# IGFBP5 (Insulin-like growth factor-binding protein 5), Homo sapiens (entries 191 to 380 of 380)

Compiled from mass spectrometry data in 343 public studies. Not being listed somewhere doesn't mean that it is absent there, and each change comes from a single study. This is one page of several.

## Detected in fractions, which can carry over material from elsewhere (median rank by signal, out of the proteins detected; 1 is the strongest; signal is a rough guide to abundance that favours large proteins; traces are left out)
cancer-associated myofibroblasts, culture medium: no. 73 of 1000 (1 study)
osteochondral explant culture medium, culture medium: no. 49 of 450 (1 study)
bone marrow mesenchymal stromal cells, culture medium: no. 100 of 1900 (1 study)
NCI-H2081 cells, culture medium: no. 89 of 1400 (1 study)
stem cells from human exfoliated deciduous teeth, culture medium: no. 110 of 2100 (1 study)
iPSC-derived astrocytes, extracellular vesicles: no. 160 of 3600 (1 study)
iPSC-derived cardiac fibroblast matrix, decellularized extracellular matrix: no. 230 of 5700 (1 study)
spinal microtissues, culture medium: no. 91 of 830 (1 study)
blood vessel organoids, secretome: no. 73 of 510 (1 study)
articular cartilage explants, culture medium: no. 70 of 460 (1 study)
ASC52telo cells, extracellular vesicles: no. 220 of 3700 (1 study)
adipose-derived mesenchymal stromal cells, culture medium: no. 110 of 880 (3 studies, 27 to 180)
Kelly cells, culture medium: no. 100 of 690 (1 study)
dental pulp stem cells, culture medium: no. 190 of 2300 (1 study)
aorta, heparin cation exchange peak: no. 170 of 1900 (1 study)
IMR-90 cells, culture medium: no. 69 of 270 (1 study)
iPSC-derived astrocytes, extracellular vesicles (Homo sapiens with JC polyomavirus): no. 270 of 3600 (1 study)
blood plasma, depleted of abundant proteins: no. 180 of 1600 (7 studies, 96 to 320)
NB-19 cells, culture medium: no. 130 of 750 (1 study)
blood serum, depleted of abundant proteins: no. 130 of 660 (4 studies, 19 to 250)
adipose-derived stem cells, culture medium: no. 130 of 700 (1 study)
bone marrow mesenchymal stem cells, culture medium: no. 160 of 870 (1 study)
glioblastoma cells, culture medium: no. 280 of 2400 (1 study)
N/TERT keratinocytes, culture medium: no. 160 of 740 (1 study)
pancreatic stellate cells, culture medium: no. 200 of 1100 (1 study)
amniotic fluid, depleted of abundant proteins (Homo sapiens with Human cytomegalovirus): no. 180 of 960 (1 study)
trophectoderm stem cells, cell surface: no. 190 of 1000 (1 study)
MRC-5 cells, extracellular vesicles: no. 180 of 830 (1 study)
BxPC-3 cells, culture medium: no. 330 of 2600 (1 study)
cerebrospinal fluid, bead-enriched fraction: no. 260 of 1500 (1 study)
MCF-7 cells, extracellular vesicles: no. 340 of 2300 (2 studies, 62 to 610)
tumoroids, culture medium: no. 200 of 760 (1 study)
3D bone model, culture medium: no. 370 of 2300 (1 study)
myotubes, culture medium: no. 410 of 2500 (1 study)
cerebral organoids, extracellular vesicles: no. 300 of 1300 (1 study)
HUVEC, culture medium: no. 520 of 3100 (1 study)
HBEC34-KT cells, culture medium: no. 350 of 1400 (1 study)
HEK293T cells, culture medium: no. 460 of 1600 (1 study)
urine, extracellular vesicles: no. 700 of 2800 (2 studies, 600 to 800)
LS1034 cells, culture medium: no. 1100 of 5700 (1 study)
virions (Human betaherpesvirus 5 with Homo sapiens): no. 800 of 2800 (1 study)
nasal epithelial cells, mucus: no. 960 of 4000 (1 study)
iPSC-derived motor neurons, synaptosomes: no. 890 of 3300 (1 study)
lung cancer cell lines, culture medium: no. 1100 of 4100 (1 study)

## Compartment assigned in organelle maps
dense cytosol: MRC-5 cells, fibroblasts
cytoplasm: MRC-5 cells, fibroblasts

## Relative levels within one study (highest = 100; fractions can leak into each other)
breast cancer cell lines 100, soft tissue cancer cell lines 47, pleura cancer cell lines 44, upper aerodigestive tract cancer cell lines 44, down to stomach cancer cell lines 24
LCC2 cells 100, HCC1954 cells 52, SK-BR-3 cells 47, MCF7 cells 36, down to BT-549 cells 24
BT-20 cells 100, T47D cells 36, HCC1419 cells 29, HCC1143 cells 22, down to MDA-MB-157 cells 16
MDA-MB-453 cells 100, HCC1599 cells 43, HCC1937 cells 37, SUM185PE cells 37, down to MDA-MB-231 cells 30
foreskin fibroblasts 100, embryoid bodies 8, induced pluripotent stem cells 7
foreskin fibroblasts 100, embryoid bodies 21, embryonic stem cells 15
embryoid bodies 100, foreskin fibroblasts 84, embryonic stem cells 22
white adipose tissue 100, stromal vascular fraction 61
cancer-associated fibroblasts culture medium 100, colorectal cancer cell lines culture medium 10, lung cancer cell lines culture medium 9, pancreatic cancer cell lines culture medium 7
NCI-H1437 cells culture medium 100, NCI-H1975 cells culture medium 4, NCI-H23 cells culture medium 1
fractions of aorta: heparin cation exchange peak 100, anion exchange late peak 11, whole extract 6

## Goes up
bleomycin (60 ug/mL, 72 h) vs DMSO control [human A549 lung adenocarcinoma cells]: 2× (n=5)
TGS1 knockdown vs control shRNA [human acute myeloid leukaemia cells]: quantified only in TGS1 knockdown (n=3)
severe calcific aortic stenosis vs non-stenotic controls [aortic valve tissue from human patients]: 2.7× (n=9)
LPS (24 h) vs untreated [differentiated polarized monolayers of human ARPE-19 cells]: 1.9× (n=3)
ancestral SARS-CoV-2 (7 days) vs UV-inactivated ancestral virus [human Calu-3 lung adenocarcinoma cells]: 2× (n=3)
ancestral SARS-CoV-2 (7 days) vs not infected [human Calu-3 lung adenocarcinoma cells]: 2.3× (n=3)
alpha variant SARS-CoV-2 (7 days) vs not infected [human Calu-3 lung adenocarcinoma cells]: 2.8× (n=3)
doxycycline-induced EWSR1-FLI1 knockdown vs untreated [human CHLA-10 Ewing sarcoma cells with doxycycline-inducible EWSR1-FLI1 shRNA]: 5.4× (n=3)
cortical organoids (IDMA medium) vs undifferentiated iPSCs [10-week cortical organoids differentiated from human induced pluripotent stem cells vs human induced pluripotent stem cells (UCLiOO017-A-1 line)]: quantified only in IDMA organoid (n=3)
conversion into adipocyte-like cells vs non-converted fibroblasts [normal human dermal fibroblasts cultured in vitro]: 16× (n=6)
embryoid body differentiation vs undifferentiated stem cells [embryoid bodies differentiated from human H9 embryonic stem cells vs human H9 embryonic stem cells]: 1.4× (n=3)
embryoid body differentiation vs undifferentiated stem cells [embryoid bodies differentiated from human HS980 embryonic stem cells vs human HS980 embryonic stem cells]: 4.4× (n=3)
doxycycline-induced EWSR1-FLI1 knockdown vs untreated [human EW-7 Ewing sarcoma cells with doxycycline-inducible EWSR1-FLI1 shRNA]: 5× (n=3)
cerebral amyloid angiopathy vs non-demented controls (Braak 0-3) [frontal cortex tissue homogenates from human donors]: 1.6× (n=5)
differentiated glioma cells vs glioma stem-like cells [conditioned medium of patient-derived human glioblastoma cell lines MGG4, MGG6 and MGG8]: 28× (n=3)
YRDC knockdown vs control knockdown, both in high threonine medium [human GSC456 glioblastoma stem cells]: 2.5× (n=4)
non-peripartum cardiomyopathy vs healthy donors [left ventricular myocardium of adult women]: 1.5× (n=4)
10 mM FAC with copper vs untreated [human Huh7 hepatoma cells]: 1.7× (n=4)
replicative senescent vs proliferative [NP-40-insoluble fraction of human IMR90 lung fibroblasts]: 2.7× (n=4)
replicative senescent vs proliferative, both ATP-supplemented [NP-40-insoluble fraction of human IMR90 lung fibroblasts]: 3.6× (n=4)
replicative senescent vs proliferative [NP-40-soluble fraction of human IMR90 lung fibroblasts]: 2.2× (n=4)
replicative senescent vs proliferative, both ATP-supplemented [NP-40-soluble fraction of human IMR90 lung fibroblasts]: 2× (n=4)
replicative senescent vs proliferative [total lysate of human IMR90 lung fibroblasts]: 2.3× (n=4)
serum starvation (0.01% FBS, 1 day) vs complete medium [proliferative early-passage human IMR90 lung fibroblasts]: 3.1× (n=3)
replicative senescent vs proliferative cells [human IMR90 lung fibroblasts]: 1.6× (n=4)
induced hepatocytes vs iPSCs, both control [induced hepatocytes differentiated from human iPSCs in culture vs human induced pluripotent stem cells]: quantified only in iHep control (n=5)
Ngn2-induced neurons (18 days) vs hiPSCs [human hiPSC-derived Ngn2-induced neurons vs human hiPSCs]: 59× (n=2)
day 17 of differentiation vs day 0 [human induced pluripotent stem cells differentiated into keratinocytes in culture]: quantified only in Day 17 (n=5)
passage 0 vs day 17 of differentiation [human induced pluripotent stem cells differentiated into keratinocytes in culture]: 3× (n=5)
day 4 of differentiation vs day 0 iPSCs [human Ff-I01 iPSCs differentiated into hepatocyte-like cells in 2D culture]: 5.5× (n=2)
day 7 of differentiation vs day 0 iPSCs [human Ff-I01 iPSCs differentiated into hepatocyte-like cells in 2D culture]: 7.6× (n=3)
day 9 of differentiation vs day 0 iPSCs [human Ff-I01 iPSCs differentiated into hepatocyte-like cells in 2D culture]: 2.7× (n=3)
day 11 of differentiation vs day 0 iPSCs [human Ff-I01 iPSCs differentiated into hepatocyte-like cells in 2D culture]: 2.4× (n=3)
day 13 of differentiation vs day 0 iPSCs [human Ff-I01 iPSCs differentiated into hepatocyte-like cells in 2D culture]: 2× (n=3)
pitavastatin (24 h) vs DMSO, in BRAF-inhibitor resistant cells [human K029A melanoma cells]: 8× (n=3)
chronic BRAF-inhibitor resistant vs parental, both DMSO-treated [human K029A melanoma cells]: 2× (n=3)
day 34 vs day 22 of differentiation [kidney organoids differentiated from human induced pluripotent stem cells]: 7.8× (n=3)
differentiation day 4 (96 h) vs proliferating myoblasts (day -1) [immortalized human KM155C25 skeletal muscle satellite cells]: 1.8× (n=3)
squamous cell carcinoma vs adenocarcinoma [early-stage non-small cell lung cancer tumours]: 1.5× (n=32)
large cell neuroendocrine carcinoma vs adenocarcinoma [early-stage non-small cell lung cancer tumours]: 1.6× (n=10)
A-83-01 vs no inhibitor, both with TGFb [human LX2 hepatic stellate cells]: 2.6× (n=3)
25% cell-free amniotic fluid vs none, both with TGFb [human LX2 hepatic stellate cells]: 1.6× (n=3)
human plasma-like medium vs conventional DMEM, both in 2D culture [human MCF-7 breast cancer cells]: 2.2× (n=4)
TGFb1 (20 ng/ml, 5 h) vs untreated, both with control siRNA [conditioned medium of immortalized Duchenne muscular dystrophy human myotubes]: 4.9× (n=3)
TGFb1 (20 ng/ml, 5 h) vs untreated, both with SETDB1 knockdown [conditioned medium of immortalized Duchenne muscular dystrophy human myotubes]: 3.5× (n=3)
ALKAL2 (24 h) vs untreated [human NB1 neuroblastoma cells]: 2.9× (n=2)
heterozygous USP7 knockout vs wild type, differentiated [human SH-SY5Y neuroblastoma cells]: 2.6× (n=3)
differentiated vs undifferentiated, wild type [human SH-SY5Y neuroblastoma cells]: quantified only in Diff WT (n=3)
FT671 vs DMSO, undifferentiated [human SH-SY5Y neuroblastoma cells]: quantified only in Undiff FT671 (n=3)
differentiation for 10 days vs undifferentiated, wild type [human SH-SY5Y neuroblastoma cells]: quantified only in WT differentiated 10 (n=3)
4 days vs 0 min of differentiation [human pluripotent stem cells differentiating into cerebral organoids]: 3.6× (n=4)
8 days vs 0 min of differentiation [human pluripotent stem cells differentiating into cerebral organoids]: 2.3× (n=4)
MVA infection (12 h) vs mock-infected (12 h) [PMA-differentiated human THP-1 macrophages]: 1.6× (n=2)
MVA infection with cytosine arabinoside (12 h) vs mock-infected (12 h) [PMA-differentiated human THP-1 macrophages]: 1.8× (n=2)
CKD stage 3 vs healthy controls [urine of adult people]: 5.5× (n=6)
CKD stage 5 vs healthy controls [urine of adult people]: 11× (n=6)
recipients 4 weeks after transplantation vs donors before transplantation [urine of people in living kidney transplantation]: 1.6× (n=23)
fibroid vs myometrium [uterine fibroid tissue from women undergoing surgery vs uterine myometrium tissue from women undergoing surgery for uterine fibroids]: 1.5× (n=39)
osteoblastic vs osteolytic prostate cancer bone metastasis [decalcified lumbar vertebral cancellous bone from human cadavers]: 1.8× (n=14)
TA shRNA knockdown vs no knockdown, both with doxycycline for 9 days [human WaGa Merkel cell carcinoma cells]: 3× (n=3)
TA shRNA knockdown vs wild type (10 days) [human WaGa Merkel cell carcinoma cells]: 3.9× (n=3)
aging vs control [human WI-38 fibroblast cells]: 4.6×

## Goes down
SARS-CoV-2 infection vs mock [primary human brain astrocytes cultured from healthy cortical tissue]: 1.6× (n=3)
HIV-1 and SARS-CoV-2 co-infection vs mock [primary human brain astrocytes cultured from healthy cortical tissue]: 1.4× (n=3)
COVID-19 patients vs healthy controls [high-abundance-protein-depleted serum from adult humans]: 1.5× (n=7)
adipogenic differentiation (14 days) vs undifferentiated [human bone marrow-derived mesenchymal stromal cells expanded in culture]: 9.2× (n=5)
CD44 siRNA knockdown vs control [human BT-20 breast cancer cells]: 1.4× (n=3)
INCB054329 vs vehicle in DSP-corrected organoids [human pluripotent stem cell-derived cardiac organoids (DM-matured) with corrected DSP gene]: 2× (n=4)
schizophrenia patient-derived vs healthy control-derived [cerebral organoids (35-40 days in vitro) differentiated from human induced pluripotent stem cells]: 1.6× (n=8)
subarachnoid hemorrhage vs control [cerebrospinal fluid from human patients]: 1.5× (n=4)
HCMV infection (48 h) vs mock, in wild-type cells [human HFF-1 foreskin fibroblasts]: 4.6× (n=4)
HCMV infection (72 h) vs mock, in wild-type cells [human HFF-1 foreskin fibroblasts]: 4.5× (n=4)
HCMV infection (48 h) vs mock, in ZAP knockout cells [human HFF-1 foreskin fibroblasts]: 2.3× (n=4)
HCMV infection (72 h) vs mock, in ZAP knockout cells [human HFF-1 foreskin fibroblasts]: 4.6× (n=4)
hydrogen peroxide (2 h, lysed 24 h later) vs untreated [proliferative early-passage human IMR90 lung fibroblasts]: 2.3× (n=3)
iPSC 201B7 vs parental dermal fibroblasts [human induced pluripotent stem cells 201B7 vs human dermal fibroblasts HDF1388 in culture]: quantified only in Fibroblasts (n=3)
aneurysm tissue without thrombus vs control aorta [infrarenal abdominal aorta tissue from human adults]: 6.2× (n=5)
pitavastatin plus GGPP vs pitavastatin alone, in BRAF-inhibitor resistant cells [human K029A melanoma cells]: 12× (n=3)
TGFb vs serum-free medium alone [human LX2 hepatic stellate cells]: 2.3× (n=3)
TGF-β1 vs untreated [conditioned medium of human LX-2 hepatic stellate cell line]: 1.9× (n=4)
FGF2 (24 h) vs control [human MCF-7 breast cancer cells]: 5× (n=3)
FGF4 (24 h) vs control [human MCF-7 breast cancer cells]: 4.5× (n=3)
long-term estrogen-deprived (LTED) vs parental, both serum-starved and unstimulated [human MCF7 breast cancer cells]: quantified only in parental 0 min (n=3)
long-term estrogen-deprived (LTED) cells in their own estrogen-free medium vs parental cells in normal medium [human MCF7 breast cancer cells]: quantified only in parental (n=3)
long-term estrogen deprivation vs parental regular medium [human MCF7 breast cancer cells]: 6.3× (n=3)
IFNγ (250 U/ml, 48 h) vs untreated [human MD55A3 melanoma cells]: 5.2× (n=2)
palbociclib (7 days) vs DMSO [serum-free culture medium of human MDA-MB-231 breast cancer cells]: 1.6× (n=3)
SETDB1 knockdown vs control siRNA, both with TGFb1 [conditioned medium of immortalized Duchenne muscular dystrophy human myotubes]: 1.7× (n=3)
SARS-CoV-2 infection (72 h) vs mock infection [primary human nasal epithelial cells differentiated at air-liquid interface]: 1.8× (n=6)
ALKAL2 with lorlatinib vs ALKAL2 alone, 24 h [human NB1 neuroblastoma cells]: 2.6× (n=2)
ONECUT2 induction with doxycycline vs uninduced [human NCI-H510 small cell lung cancer cells with doxycycline-inducible ONECUT2]: 6.3× (n=4)
crenolanib vs PDGFB [conditioned medium of human pancreatic stellate cells]: 1.8× (n=3)
day 3 vs day 0 of neuronal induction, 2D culture [human ReNcell neural stem cells differentiated into neurons]: 3.5× (n=2)
day 8 vs day 0 of neuronal induction, 2D culture [human ReNcell neural stem cells differentiated into neurons]: 2.3× (n=2)
day 18 vs day 0 of neuronal induction, 2D culture [human ReNcell neural stem cells differentiated into neurons]: 4.8× (n=2)
day 3 vs day 0 of neuronal induction, 3D culture [human ReNcell neural stem cells differentiated into neurons]: 4× (n=2); this study has 2 more such comparisons
12 h after enzymatic dissociation vs undissociated monolayer [human induced pluripotent stem cell-derived retinal pigment epithelium monolayers]: 4.5× (n=3)
48 h after enzymatic dissociation vs undissociated monolayer [human induced pluripotent stem cell-derived retinal pigment epithelium monolayers]: 3.8× (n=3)
rosiglitazone vs DMSO (8 days) [in vitro differentiated human SGBS adipocytes]: 1.8× (n=3)
10 µM TBBPA vs DMSO (8 days) [in vitro differentiated human SGBS adipocytes]: 1.5× (n=4)
10 µM TBBPS vs DMSO (8 days) [in vitro differentiated human SGBS adipocytes]: 2.4× (n=4)
10 µM TCBPA vs DMSO (8 days) [in vitro differentiated human SGBS adipocytes]: 1.5× (n=4)

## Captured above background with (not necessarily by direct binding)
2'MOE phosphorothioate SSO pull-down vs beads alone [streptavidin bead pull-downs from lysates of differentiated human KM571 muscle cells]: quantified only in 2'MOE SSO (n=3)
IFNAR1-TurboID vs Lyn11-GFP-TurboID, no IFN-α2 [streptavidin pull-downs of biotinylated proteins from human MRC-5/hTERT lung fibroblasts expressing TurboID fusions]: 5.4× (n=2)
IFNAR1-TurboID vs Lyn11-GFP-TurboID, both with IFN-α2 for 20 min [streptavidin pull-downs of biotinylated proteins from human MRC-5/hTERT lung fibroblasts expressing TurboID fusions]: 4.8× (n=3)
IFNAR1-TurboID vs Lyn11-GFP-TurboID, both with IFN-α2 for 60 min [streptavidin pull-downs of biotinylated proteins from human MRC-5/hTERT lung fibroblasts expressing TurboID fusions]: 4.3× (n=3)

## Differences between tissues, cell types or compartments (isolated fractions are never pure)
CAF secretome vs colorectal cancer cell secretome [Homo sapiens culture medium]: 9.9× higher (n=9)
cancer-associated fibroblasts vs cancer cell lines [Homo sapiens]: 66× higher (n=3)
extracellular vesicles vs input CSF [Homo sapiens cerebrospinal fluid]: 2.7× lower (n=2, technical repeats)
fibroblasts vs iPSCs [Homo sapiens]: 13× higher (n=3)
foreskin fibroblasts vs H9 embryonic stem cells [Homo sapiens]: 6.8× higher (n=3)
foreskin fibroblasts vs HS980 embryonic stem cells [Homo sapiens]: 3.8× higher (n=3)
hepatic stellate cells vs hepatocytes [Homo sapiens]: quantified only in Stellate cells (n=3)
hSYN1::dTomato+ neurons vs SOX2::EGFP+ progenitors at day 60 [Homo sapiens]: 2.9× higher (n=3)
islets vs exocrine tissue, non-pregnant [Homo sapiens]: 3.6× higher (n=6)
skull vs pelvis [Homo sapiens]: 3.5× higher (n=15)
skull vs vertebra [Homo sapiens]: 5.4× higher (n=15)

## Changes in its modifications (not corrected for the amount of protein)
S116 phosphorylation (P24593): CRP-XL (10 µg/ml, 5 min) vs resting [washed blood platelets from healthy adult volunteers]: 1.4× lower (n=5)
S116 phosphorylation (P24593): monkeypox virus infection (24 h) vs mock [human foreskin fibroblast HFF-1 cells]: 2.5× lower (n=5)
S116 phosphorylation (P24593): lapatinib (24 h) vs DMSO [human OE19 oesophageal adenocarcinoma cells]: 12× lower (n=3)
S116 phosphorylation (P24593): 2 µM rosiglitazone vs solvent control [differentiated human SGBS adipocytes at day 12]: 3× higher (n=4)
S116 phosphorylation (P24593): differentiated adipocytes (solvent) vs preadipocytes [differentiated human SGBS adipocytes at day 12 vs human SGBS preadipocytes]: 14× higher (n=4)
S116 phosphorylation (P24593): 4 days vs 0 min of differentiation [human pluripotent stem cells differentiating into cerebral organoids]: 2.8× higher (n=4)
S116 phosphorylation (P24593): 8 days vs 0 min of differentiation [human pluripotent stem cells differentiating into cerebral organoids]: 1.5× higher (n=4)
S116 phosphorylation (P24593): 10 µM L41 (72 h) vs untreated [human U251 glioblastoma cells]: 5.6× lower (n=4)
S125 phosphorylation (P24593): monkeypox virus infection (24 h) vs mock [human foreskin fibroblast HFF-1 cells]: 3.2× lower (n=5)
S268 phosphorylation (P24593): FGF4 (1 h) vs untreated [human MCF-7 breast cancer cells]: 2.6× lower (n=3)
T123 phosphorylation (P24593): monkeypox virus infection (24 h) vs mock [human foreskin fibroblast HFF-1 cells]: 2.2× lower (n=5)
T123 phosphorylation (P24593): 2 µM rosiglitazone vs solvent control [differentiated human SGBS adipocytes at day 12]: 2.6× higher (n=4)
T124 phosphorylation (P24593): monkeypox virus infection (24 h) vs mock [human foreskin fibroblast HFF-1 cells]: 2.6× lower (n=5)
T124 phosphorylation (P24593): DYRK1A knockdown (doxycycline 72 h) vs same cells without doxycycline [human U251 glioblastoma cells carrying doxycycline-inducible shRNA]: 6.4× higher (n=4)
T131 phosphorylation (P24593): 2 µM rosiglitazone vs solvent control [differentiated human SGBS adipocytes at day 12]: 3.1× higher (n=4)
T131 phosphorylation (P24593): differentiated adipocytes (solvent) vs preadipocytes [differentiated human SGBS adipocytes at day 12 vs human SGBS preadipocytes]: quantified only in solvent (n=4)